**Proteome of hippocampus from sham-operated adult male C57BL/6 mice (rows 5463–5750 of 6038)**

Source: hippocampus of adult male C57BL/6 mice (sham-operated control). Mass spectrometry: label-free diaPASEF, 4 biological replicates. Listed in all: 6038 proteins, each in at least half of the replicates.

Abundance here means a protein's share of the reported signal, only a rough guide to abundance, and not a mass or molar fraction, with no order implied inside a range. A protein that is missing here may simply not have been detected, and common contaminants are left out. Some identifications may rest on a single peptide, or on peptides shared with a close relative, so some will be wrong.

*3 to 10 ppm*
* Aars2
* Abca7
* Abcc9
* Abhd5
* Akap8
* Alkbh6
* Alpl
* Anapc7
* Antkmt
* Arhgap20
* Arhgef10
* Arhgef10l
* Arrb2
* Asb6
* Ascc1
* Ash2l
* Astn2
* Atg13
* Atxn3
* Azi2
* Bbs2
* Bet1l
* Brd2
* Calhm5
* Cc2d1b
* Ccp110
* Cd59a
* Cep41
* Cfap410
* Chchd1
* Chd8
* Cisd3
* Clptm1l
* Cluap1
* Cnot11
* Cntn3
* Cobll1
* Cog1
* Cog4
* Col12a1
* Col6a1
* Csf1r
* Ctbs
* Ctnna3
* Ctu2
* Custos
* D3Ertd751e
* Degs1
* Dnajc12
* Dnajc27
* Dock5
* Dpy30
* Dsp
* Dtd2
* Dvl3
* Efnb1
* Elovl4
* Eogt
* Ergic2
* Etnppl
* Exd2
* Exosc5
* Exosc9
* Fam107b
* Fam110b
* Fam13c
* Fam185a
* Fam20b
* Fer
* Fetub
* Fgd4
* Fmo1
* Foxred1
* Frmd5
* Fv1
* Gab2
* Gabrd
* Galt
* Gdap2
* Git2
* Gkap1
* Gne
* Gnl3l
* Golga1
* Golga4
* Gpam
* Gpatch11
* Gpkow
* Gpn2
* Gramd1a
* Grik3
* Grik5
* Guf1
* Hddc3
* Heatr3
* Heph
* Herc2
* Hivep2
* Hmbs
* Ift74
* Ift80
* Igf1r
* Igf2r
* Igsf1
* Igsf3
* Ints1
* Irf2bp1
* Isy1
* Itga7
* Itih1
* Itih3
* Itpr2
* Jam2
* Kcnd1
* Kcnh1/Kcnh5
* Kcnj13
* Kcnj9
* Kcnmb4
* Khnyn
* Kifc2
* Klf13
* Kptn
* Krit1
* Larp4
* Las1l
* Lgi4
* Limk1
* Lipt1
* Lrch1
* Lrfn2
* Lsm1
* Lss
* Lzts1
* Man2b1
* Map3k4
* Map7d3
* Mapk8ip1
* Mbd3
* Mcmbp
* Med30
* Megf8
* Mfsd6
* Mib2
* Mindy3
* Mlip
* Mocs2
* Mon1b
* Mospd2
* Mpdz
* Mrpl32
* Mrpl42
* Mrpl48
* Mrpl57
* Mto1
* Myo9a
* Nalcn
* Nat10
* Nelfcd
* Nfat5
* Nfib
* Nt5e
* Ntaq1
* Nxph2/Nxph1
* Ogfod1
* Ophn1
* Osbpl11
* Otud7b
* P03987, Ig gamma-3 chain C region
* P4ha1
* Pag1
* Papola
* Pbx1
* Pcnx3
* Pdlim4
* Pex16
* Pex19
* Phactr4
* Phf6
* Phlpp1
* Phyhd1
* Pianp
* Pik3ip1
* Plcd4
* Pld1
* Plekhm2
* Plekho2
* Plpp1
* Pmvk
* Pnkp
* Pofut1
* Pogz
* Ppcdc
* Ppip5k2
* Ppp1r3f
* Ppwd1
* Prcp
* Prkab1
* Prkcz
* Prox1
* Prp4k
* Ptdss2
* Ptprk
* Q3TQI7, Splicing factor C9orf78 homolog
* Q922M7, Ashwin
* Raf1
* Rasa2
* Rcan2
* Rela
* Rigi
* Ripk3
* Rnf25
* Romo1
* Rpap1
* Rpf2
* Rrp12
* Rtf1
* Rusf1
* Satb1/Satb2
* Sbno1
* Scaf8
* Scpep1
* Sec23b
* Senp8
* Serpina1e
* Serping1
* Sf3b5
* Sgsm3
* Sh3rf1
* Sipa1l2
* Slc26a6
* Slc6a5
* Slc8a3
* Smad4
* Smpd2
* Snupn
* Snx14
* Snx19
* Snx24
* Sos2
* Spag1
* Spats2
* Specc1l
* Sptlc1
* Srek1
* Stambpl1
* Ston2
* Sun2
* Tbc1d4
* Tbpl1
* Tbr1
* Tcaf1
* Tcf4
* Thoc5
* Thoc6
* Tmem120a
* Tmem151a
* Tmem214
* Tmem38a
* Tnk2
* Tnks
* Tom1l1
* Tox3/Tox4
* Trim33
* Trmt61a
* Ttn
* Ttyh2
* Txlna
* Tyro3
* Tyw5
* Ubtd2
* Ulk2
* Unc80
* Vamp8
* Vezt
* Vps37a
* Vrk1
* Wac
* Wdr18
* Wdr59
* Yy1
* Zc3h4
* Zdhhc20
* Zfyve27
* Znf462
* Znf512
* Znf704
* Znfx1
* Znrf2